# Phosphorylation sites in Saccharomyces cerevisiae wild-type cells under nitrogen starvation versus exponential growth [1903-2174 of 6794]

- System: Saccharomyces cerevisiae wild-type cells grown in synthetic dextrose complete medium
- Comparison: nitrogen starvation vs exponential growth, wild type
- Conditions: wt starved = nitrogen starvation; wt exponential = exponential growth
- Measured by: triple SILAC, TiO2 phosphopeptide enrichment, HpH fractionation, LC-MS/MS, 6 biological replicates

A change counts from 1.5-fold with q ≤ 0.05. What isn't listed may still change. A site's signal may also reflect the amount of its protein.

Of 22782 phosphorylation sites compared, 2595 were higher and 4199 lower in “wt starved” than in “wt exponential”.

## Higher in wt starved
gene	residue	accession	name	fold	consistent_replicates
SKO1	S50	Q02100	CRE-binding bZIP protein SKO1	2.4x	3/3
HXT5	S29	P38695	Probable glucose transporter HXT5	2.4x	2/2
PDR16	S346	P53860	Phosphatidylinositol transfer protein PDR16	2.4x	6/6
CBF1	T138	P17106	Centromere-binding protein 1	2.4x	6/6
SYP1	S311	P25623	Suppressor of yeast profilin deletion	2.4x	4/4
ARO80	T157	Q04052	Transcriptional activator ARO80	2.4x	5/5
RTG2	S515	P32608	Retrograde regulation protein 2	2.4x	4/4
HEL2	S503	Q05580	E3 ubiquitin-protein ligase HEL2	2.4x	6/6
ZEO1	T22	Q08245	Protein ZEO1	2.4x	6/6
ATG13	S533	Q06628	Autophagy-related protein 13	2.4x	6/6
HSP104	T162	P31539	Heat shock protein 104	2.4x	2/2
MSN4	T142	P33749	Zinc finger protein MSN4	2.4x	6/6
MDS3	S618	P53094	Negative regulator of sporulation MDS3	2.4x	6/6
YDL199C	S83	Q12407	Putative metabolite transport protein YDL199C	2.4x	4/4
YRA2	S49	P36036	RNA annealing protein YRA2	2.3x	4/4
ATG11	S613	Q12527	Autophagy-related protein 11	2.3x	6/6
HXT5	S32	P38695	Probable glucose transporter HXT5	2.3x	6/6
YKT6	S183	P36015	Synaptobrevin homolog YKT6	2.3x	6/6
FUN19	S259	P28003	SWIRM domain-containing protein FUN19	2.3x	5/5
CST6	T92	P40535	ATF/CREB activator 2	2.3x	6/6
SUT1	S13	P53032	Sterol uptake protein 1	2.3x	6/6
SNF12	T21	P53628	Transcription regulatory protein SNF12	2.3x	3/3
DEF1	S108	P35732	RNA polymerase II degradation factor 1	2.3x	6/6
SFL1	S426	P20134	Flocculation suppression protein	2.3x	2/2
ATG13	S541	Q06628	Autophagy-related protein 13	2.3x	3/3
PAH1	S779	P32567	Phosphatidic acid phosphohydrolase 1	2.3x	6/6
YTA6	S278	P40328	Probable 26S proteasome subunit YTA6	2.3x	6/6
SIP1	T202	P32578	SNF1 protein kinase subunit beta-1	2.3x	5/5
YGR126W	T152	P53274	Uncharacterized protein YGR126W	2.3x	6/6
ZRT2	S158	Q12436	Zinc-regulated transporter 2	2.3x	6/6
CCS1	S218	P40202	Superoxide dismutase 1 copper chaperone	2.3x	6/6
LYS14	S22	P40971	Lysine biosynthesis regulatory protein LYS14	2.3x	2/2
SPP41	S952	P38904	Protein SPP41	2.3x	2/2
MET2	S253	P08465	Homoserine O-acetyltransferase	2.3x	5/5
COT1	S211	P32798	Vacuolar zinc transporter COT1	2.3x	6/6
ECM25	S411	P32525	Protein ECM25	2.3x	6/6
YDL218W	S305	Q07629	Uncharacterized membrane protein YDL218W	2.3x	2/2
TDA9	S521	Q04545	Probable transcription factor TDA9	2.3x	6/6
YOR338W	S82 and/or S86	Q99326	SWIRM domain-containing protein YOR338W	2.3x	4/4
ARO2	S259	P28777	Chorismate synthase ARO2	2.3x	2/2
NHA1	T457	Q99271	Na(+)/H(+) antiporter	2.3x	6/6
LTE1	S306	P07866	Guanine nucleotide exchange factor LTE1	2.3x	6/6
MOT2	T543	P34909	General negative regulator of transcription subunit 4	2.3x	6/6
SAC7	S648	P17121	GTPase-activating protein SAC7	2.3x	5/5
SRO9	S40	P25567	RNA-binding protein SRO9	2.3x	3/3
RGI1	T16	P40043	Respiratory growth induced protein 1	2.3x	2/2
ALY2	S200	P47029	Arrestin-related trafficking adapter 3	2.3x	2/2
YGR130C	S44	P53278	Uncharacterized protein YGR130C	2.3x	6/6
CCC1	S31	P47818	Protein CCC1	2.3x	6/6
BUG1	T277	Q12191	Binder of USO1 and GRH1 protein 1	2.3x	3/3
YDL180W	T212	Q12301	Uncharacterized membrane protein YDL180W	2.3x	6/6
RSC1	S670	P53236	Chromatin structure-remodeling complex subunit RSC1	2.3x	6/6
NHA1	T454	Q99271	Na(+)/H(+) antiporter	2.3x	3/3
SRO9	S39	P25567	RNA-binding protein SRO9	2.3x	6/6
YLR257W	T8	Q06146	Uncharacterized protein YLR257W	2.3x	6/6
GPB1	S485	Q08886	Guanine nucleotide-binding protein subunit beta 1	2.3x	6/6
PWP1	S263	P21304	Periodic tryptophan protein 1	2.3x	6/6
SPT16	S526	P32558	FACT complex subunit SPT16	2.3x	6/6
SWC3	S265	P31376	SWR1-complex protein 3	2.3x	6/6
ETT1	S41	Q08421	Enhancer of translation termination 1	2.3x	4/4
HXT5	T33	P38695	Probable glucose transporter HXT5	2.3x	2/2
TPS3	S148	P38426	Trehalose synthase complex regulatory subunit TPS3	2.3x	6/6
YTA6	S255	P40328	Probable 26S proteasome subunit YTA6	2.3x	6/6
UBX7	T394	P38349	UBX domain-containing protein 7	2.3x	3/3
NPR2	S402 and/or S405	P39923	Nitrogen permease regulator 2	2.3x	2/2
YCK2	S6	P23292	Casein kinase I homolog 2	2.3x	2/2
ULS1	S51	Q08562	ATP-dependent helicase ULS1	2.3x	4/4
NUP60	S322	P39705	Nucleoporin NUP60	2.3x	2/2
TIF5	T191	P38431	Eukaryotic translation initiation factor 5	2.3x	6/6
JIP4	S726	Q03361	Uncharacterized protein JIP4	2.3x	6/6
PHO23	T251	P50947	Transcriptional regulatory protein PHO23	2.3x	3/3
SYT1	S147	Q06836	Arf guanine nucleotide exchange factor SYT1	2.3x	5/5
BAP3	S82	P41815	Valine amino-acid permease	2.3x	3/3
IGO2	S6	Q9P305	mRNA stability protein IGO2	2.3x	6/6
SRP101	S235	P32916	Signal recognition particle receptor subunit alpha homolog	2.3x	6/6
YGR130C	T809	P53278	Uncharacterized protein YGR130C	2.3x	6/6
NHA1	T453	Q99271	Na(+)/H(+) antiporter	2.3x	6/6
TCO89	S497	Q08921	Target of rapamycin complex 1 subunit TCO89	2.3x	2/2
SSD1	S487	P24276	Protein SSD1	2.3x	6/6
TFG1	T202	P41895	Transcription initiation factor IIF subunit alpha	2.3x	2/2
YKL050C	S460	P35736	Uncharacterized protein YKL050C	2.3x	4/4
LDB19	S96	Q12502	Protein LDB19	2.2x	5/5
IGO2	S119	Q9P305	mRNA stability protein IGO2	2.2x	6/6
RSC9	S22	Q03124	Chromatin structure-remodeling complex subunit RSC9	2.2x	3/3
YBR225W	S536	P38321	Uncharacterized protein YBR225W	2.2x	5/5
YNL115C	S22	P53925	Uncharacterized vacuolar membrane protein YNL115C	2.2x	6/6
SFL1	S212	P20134	Flocculation suppression protein	2.2x	4/4
MET12	T407	P46151	Methylenetetrahydrofolate reductase 1	2.2x	3/3
YBR197C	S81	P38306	Uncharacterized protein YBR197C	2.2x	5/5
SLM2	T588	P53955	Phosphatidylinositol 4,5-bisphosphate-binding protein SLM2	2.2x	6/6
HAL5	T317	P38970	Serine/threonine-protein kinase HAL5	2.2x	5/5
DBF20	T48	P32328	Serine/threonine-protein kinase DBF20	2.2x	6/6
RTN2	S346	Q12443	Reticulon-like protein 2	2.2x	4/5
SKY1	S71	Q03656	Serine/threonine-protein kinase SKY1	2.2x	5/5
GCD2	S8	P12754	Translation initiation factor eIF2B subunit delta	2.2x	6/6
GIN4	S1029	Q12263	Serine/threonine-protein kinase GIN4	2.2x	2/2
MET31	S46	Q03081	Transcriptional regulator MET31	2.2x	5/5
RDS2	T196	P19541	Regulator of drug sensitivity 2	2.2x	3/3
RPG1	S872	P38249	Eukaryotic translation initiation factor 3 subunit A	2.2x	5/5
KAR2	S570	P16474	Endoplasmic reticulum chaperone BiP	2.2x	3/3
GAT1	T369	P43574	Transcriptional regulatory protein GAT1	2.2x	6/6
EAF1	S969	Q06337	Chromatin modification-related protein EAF1	2.2x	6/6
ROX3	S197	P25046	Mediator of RNA polymerase II transcription subunit 19	2.2x	3/3
TIF3	S86	P34167	Eukaryotic translation initiation factor 4B	2.2x	3/3
GTS1	S184	P40956	Protein GTS1	2.2x	6/6
TEM1	S231	P38987	Protein TEM1	2.2x	4/4
VNX1	S336	P42839	Low affinity vacuolar monovalent cation/H(+) antiporter	2.2x	6/6
IMH1	S29	Q06704	Golgin IMH1	2.2x	5/5
TEM1	S240	P38987	Protein TEM1	2.2x	6/6
CHO2	S582	P05374	Phosphatidylethanolamine N-methyltransferase	2.2x	6/6
ISF1	S119	P32488	Increasing suppression factor 1	2.2x	4/4
ECM30	S1106	Q06673	Protein ECM30	2.2x	6/6
MET17	S377	P06106	Homocysteine/cysteine synthase	2.2x	2/2
PKC1	T785	P24583	Protein kinase C-like 1	2.2x	4/4
RPL32	S101	P38061	Large ribosomal subunit protein eL32	2.2x	4/4
GEF1	S50	P37020	Anion/proton exchange transporter GEF1	2.2x	4/4
NSG2	S81	P53898	Protein NSG2	2.2x	6/6
RMD8	S111	P43620	Sporulation protein RMD8	2.2x	3/3
EFR3	S590	Q03653	Protein EFR3	2.2x	5/5
IVY1	S88	Q04934	Protein IVY1	2.2x	2/2
TAT2	S21	P38967	Tryptophan permease	2.2x	5/5
YEL043W	S787	P32618	Uncharacterized protein YEL043W	2.2x	6/6
FCY21	S33	P40039	Purine-cytosine permease FCY21	2.2x	2/2
INO80	S1475	P53115	Chromatin-remodeling ATPase INO80	2.2x	4/4
ART5	S156	P53244	Arrestin-related trafficking adapter 5	2.2x	2/2
MLF3	S183	P32047	Protein MLF3	2.2x	6/6
CHL1	S189	P22516	ATP-dependent DNA helicase CHL1	2.2x	3/3
CCL1	S293	P37366	Cyclin CCL1	2.2x	2/2
ATG21	T213	Q02887	Autophagy-related protein 21	2.2x	6/6
BUD4	S502	P47136	Bud site selection protein 4	2.2x	4/4
PKH2	S990	Q12236	Serine/threonine-protein kinase PKH2	2.2x	6/6
ALY2	T159	P47029	Arrestin-related trafficking adapter 3	2.2x	2/2
PSP2	S150	P50109	Protein PSP2	2.2x	6/6
SEC7	S433	P11075	ADP-ribosylation factor guanine nucleotide-exchange factor SEC7	2.2x	6/6
SDS24	S445	P38314	Protein SDS24	2.2x	4/4
SDS3	S226	P40505	Transcriptional regulatory protein SDS3	2.2x	2/2

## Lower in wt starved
gene	site	protein_id	protein	fold	consistent_replicates
CDC20	S602	P26309	APC/C activator protein CDC20	3.1x	3/3
STE20	S283	Q03497	Serine/threonine-protein kinase STE20	3.1x	2/2
SAT4	T15	P25333	Serine/threonine-protein kinase HAL4/SAT4	3.1x	5/5
TAO3	S322	P40468	Cell morphogenesis protein PAG1	3.1x	4/4
BDF2	S247	Q07442	Bromodomain-containing factor 2	3.1x	4/4
MSG5	S409	P38590	Tyrosine-protein phosphatase MSG5	3.1x	6/6
AIM24	S14	P47127	Altered inheritance of mitochondria protein 24, mitochondrial	3.1x	5/5
PBP4	S24	Q07362	Protein PBP4	3.1x	4/4
AFR1	S526	P33304	Protein AFR1	3.1x	6/6
HOF1	S565	Q05080	Cytokinesis protein 2	3.1x	2/2
SGV1	S25	P23293	Serine/threonine-protein kinase BUR1	3.1x	6/6
TCO89	T747	Q08921	Target of rapamycin complex 1 subunit TCO89	3.1x	2/2
ASE1	S694	P50275	Anaphase spindle elongation protein	3.1x	5/5
YPL150W	S614	Q12152	Putative serine/threonine-protein kinase YPL150W	3.1x	6/6
YGL114W	S413	P53134	Putative oligopeptide transporter YGL114W	3.1x	5/5
TRK1	T491	P12685	High-affinity potassium transport protein	3.1x	4/4
ABP1	S282	P15891	Actin-binding protein	3.1x	4/4
YND1	S616	P40009	Golgi apyrase	3.1x	5/5
CAB3	S121	P36076	Coenzyme A biosynthesis protein 3	3.1x	3/3
MSN4	S100	P33749	Zinc finger protein MSN4	3.1x	5/5
YPK3	S90	P38070	Serine/threonine-protein kinase YPK3	3.1x	6/6
MID2	S329	P36027	Cell wall integrity sensor MID2	3.1x	6/6
YPK3	S94	P38070	Serine/threonine-protein kinase YPK3	3.1x	6/6
GNP1	S134	P48813	High-affinity glutamine permease	3x	5/5
NFS1	S35	P25374	Cysteine desulfurase, mitochondrial	3x	6/6
GCN2	T567	P15442	eIF-2-alpha kinase GCN2	3x	3/3
TDA1	S546	Q03533	Serine/threonine-protein kinase TDA1	3x	6/6
HAL5	S68	P38970	Serine/threonine-protein kinase HAL5	3x	6/6
ASK10	S627	P48361	Activator of SKN7 protein 10	3x	6/6
AMD1	S138	P15274	AMP deaminase	3x	6/6
VHS3	T90	Q08438	Phosphopantothenoylcysteine decarboxylase subunit VHS3	3x	6/6
SPH1	S380	Q06160	Protein SPH1	3x	6/6
PIN4	S191	P34217	RNA-binding protein PIN4	3x	6/6
PRM5	S215	P40476	Pheromone-regulated membrane protein 5	3x	6/6
LAM4	S456	P38800	Membrane-anchored lipid-binding protein LAM4	3x	5/5
SET5	S476	P38890	Histone-lysine N-methyltransferase SET5	3x	6/6
YIL055C	S294	P40523	Uncharacterized protein YIL055C	3x	2/2
NUP1	T631	P20676	Nucleoporin NUP1	3x	2/2
BLM10	T64	P43583	Proteasome activator BLM10	3x	6/6
ITR1	S35	P30605	Myo-inositol transporter 1	3x	6/6
RGC1	S1048	Q06108	Regulator of the glycerol channel 1	3x	6/6
VHS2	S316	P40463	Protein VHS2	3x	3/3
PSD1	S253	P39006	Phosphatidylserine decarboxylase proenzyme 1, mitochondrial	3x	6/6
FIP1	T55	P45976	Pre-mRNA polyadenylation factor FIP1	3x	2/2
TPO3	T98	Q06451	Polyamine transporter 3	3x	6/6
HAL5	S66	P38970	Serine/threonine-protein kinase HAL5	3x	4/4
TOF1	S1232	P53840	Topoisomerase 1-associated factor 1	3x	5/6
BUL1	S61	P48524	Ubiquitin ligase-binding protein BUL1	3x	6/6
PEA2	S230	P40091	Protein PEA2	3x	6/6
DUG1	S90	P43616	Cys-Gly metallodipeptidase DUG1	3x	2/2
SFB3	T72	P38810	SED5-binding protein 3	3x	2/2
YBL081W	S119	P38180	Uncharacterized protein YBL081W	3x	4/4
ATG13	S644	Q06628	Autophagy-related protein 13	3x	4/4
SBE22	S229	P38814	Protein SBE22	3x	6/6
PLM2	S354	Q04383	Protein PLM2	3x	2/2
SLA2	S308	P33338	Protein SLA2	3x	6/6
AVT1	S64	P47082	Vacuolar amino acid transporter 1	3x	6/6
SCY1	T708	P53009	Protein kinase-like protein SCY1	3x	6/6
SCH9	S299	P11792	Serine/threonine-protein kinase SCH9	3x	2/2
NOP7	S292	P53261	Pescadillo homolog	3x	5/5
NOT5	T281	Q12514	General negative regulator of transcription subunit 5	3x	2/2
MRC1	S189	P25588	Mediator of replication checkpoint protein 1	3x	5/5
HRP1	S2	Q99383	Nuclear polyadenylated RNA-binding protein 4	3x	6/6
MSB2	S1286	P32334	Signaling mucin MSB2	3x	5/5
RAD53	S748	P22216	Serine/threonine-protein kinase RAD53	3x	3/3
CIP1	S287	Q02606	Cyclin-dependent kinase inhibitor CIP1	3x	5/5
CUE2	S195	P36075	Endonuclease CUE2	3x	6/6
YHP1	S325	Q04116	Homeobox protein YHP1	3x	5/5
GCN4	S184	P03069	General control transcription factor GCN4	3x	2/2
SLT2	T190	Q00772	Mitogen-activated protein kinase SLT2/MPK1	3x	6/6
BUD6	T12	P41697	Bud site selection protein 6	3x	6/6
SCH9	S288	P11792	Serine/threonine-protein kinase SCH9	3x	6/6
TOD6	S206	P34219	Transcriptional regulatory protein TOD6	3x	5/5
SDH5	S13	Q08230	Succinate dehydrogenase assembly factor 2, mitochondrial	3x	4/4
AIM20	S105	P40451	Altered inheritance of mitochondria protein 20	3x	2/2
BNI4	T769	P53858	Protein BNI4	3x	6/6
TPO4	S39	Q12256	Polyamine transporter 4	3x	2/2
MBP1	S135	P39678	Transcription factor MBP1	3x	4/4
ACO1	T414	P19414	Aconitate hydratase, mitochondrial	3x	5/5
ROM2	T183	P51862	RHO1 GDP-GTP exchange protein 2	3x	4/4
BCK1	S35	Q01389	Serine/threonine-protein kinase BCK1/SLK1/SSP31	3x	5/5
PMD1	S1506	P32634	Negative regulator of sporulation PMD1	3x	2/2
YLR049C	S72	Q12110	Uncharacterized protein YLR049C	3x	6/6
SPH1	S396	Q06160	Protein SPH1	3x	3/3
SAK1	T43	P38990	SNF1-activating kinase 1	3x	2/2
BAP2	S19	P38084	Leu/Val/Ile amino-acid permease	2.9x	6/6
BCK1	S772	Q01389	Serine/threonine-protein kinase BCK1/SLK1/SSP31	2.9x	2/2
BIR1	T777	P47134	Chromosomal passenger complex protein BIR1	2.9x	4/4
SWI4	S271	P25302	Regulatory protein SWI4	2.9x	2/2
GLN3	S223	P18494	Nitrogen regulatory protein GLN3	2.9x	6/6
SGM1	S27	P47166	Protein SGM1	2.9x	4/4
TDA7	S564	P53882	Topoisomerase I damage affected protein 7	2.9x	6/6
AXL2	T669	P38928	Axial budding pattern protein 2	2.9x	3/3
NRP1	S687	P32770	Putative RNA-binding protein involved in heterochromatin assembly	2.9x	6/6
YOX1	T303	P34161	Homeobox protein YOX1	2.9x	6/6
UBC9	S2	P50623	SUMO-conjugating enzyme UBC9	2.9x	3/3
DSE3	S395	Q08729	Protein DSE3	2.9x	4/4
PIG1	S391	Q06216	Serine/threonine-protein phosphatase 1 regulatory subunit PIG1	2.9x	2/2
CIP1	S213	Q02606	Cyclin-dependent kinase inhibitor CIP1	2.9x	5/5
BUD4	T22	P47136	Bud site selection protein 4	2.9x	6/6
SPA2	T242	P23201	Protein SPA2	2.9x	6/6
POG1	T344	P40473	Transcriptional activator POG1	2.9x	3/3
YAP7	S112 and/or S119	Q08182	AP-1-like transcription factor YAP7	2.9x	2/2
NOP7	S603	P53261	Pescadillo homolog	2.9x	2/2
PIN4	T510	P34217	RNA-binding protein PIN4	2.9x	2/2
REG1	S778	Q00816	Resistance to glucose repression protein 1	2.9x	6/6
YDR387C	S304	Q04162	Probable metabolite transport protein YDR387C	2.9x	4/4
ALK1	S353	P43633	Serine/threonine-protein kinase Haspin homolog ALK1	2.9x	4/4
FDO1	S330	P40214	Protein FDO1	2.9x	5/5
ZDS1	S76	P50111	Protein ZDS1	2.9x	6/6
YMR102C	S105	Q03177	WD repeat-containing protein YMR102C	2.9x	6/6
ECM21	T1028	P38167	Protein ECM21	2.9x	6/6
STP1	T145	Q00947	Transcription factor STP1	2.9x	4/4
YAP7	S35	Q08182	AP-1-like transcription factor YAP7	2.9x	2/2
CST6	S344	P40535	ATF/CREB activator 2	2.9x	5/5
MPS1	S279	P54199	Serine/threonine-protein kinase MPS1	2.9x	2/2
CAF120	S595	P53836	CCR4-NOT transcriptional complex subunit CAF120	2.9x	4/4
MNR2	S149	P35724	Manganese resistance protein MNR2	2.9x	6/6
CSI2	S330	Q08054	Chitin synthase 3 complex protein CSI2	2.9x	2/2
SKG3	S44	Q06315	Protein SKG3	2.9x	3/3
IQG1	T315 and/or S317	Q12280	Ras GTPase-activating-like protein IQG1	2.9x	3/3
SCH9	S309	P11792	Serine/threonine-protein kinase SCH9	2.9x	2/2
SND1	S603	Q04007	SRP-independent targeting protein 1	2.9x	5/5
TIM44	S168	Q01852	Mitochondrial import inner membrane translocase subunit TIM44	2.9x	5/5
MRC1	T963	P25588	Mediator of replication checkpoint protein 1	2.9x	2/2
WWM1	T128	P43582	WW domain-containing protein WWM1	2.9x	5/5
EAP1	S282	P36041	Protein EAP1	2.9x	6/6
ECM25	T415	P32525	Protein ECM25	2.9x	2/2
XRN1	S1271	P22147	5'-3' exoribonuclease 1	2.9x	2/2
SHE1	S317	P38200	Mitotic spindle-associated protein SHE1	2.9x	4/4
NUP60	S478	P39705	Nucleoporin NUP60	2.9x	2/2
NSG1	S39	P38837	Protein NSG1	2.9x	6/6
TRK1	S412	P12685	High-affinity potassium transport protein	2.9x	6/6
TPO2	S96	P53283	Polyamine transporter 2	2.9x	5/5
CYK3	S292	Q07533	Cytokinesis protein 3	2.9x	6/6
KIN4	S395	Q01919	Serine/threonine-protein kinase KIN4	2.9x	6/6